== TG 16:1_14:1_16:1 ==

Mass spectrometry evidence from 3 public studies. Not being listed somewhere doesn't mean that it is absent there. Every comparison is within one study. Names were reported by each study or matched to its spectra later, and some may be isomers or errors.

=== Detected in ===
• adipocyte spheroids (Homo sapiens)  1 study
• liver (Mus musculus)  1 study

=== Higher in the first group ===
• 3 days after induction of differentiation vs preadipocytes [primary human subcutaneous white preadipocytes expanded in culture and differentiated into adipocytes]: 290x (n=3)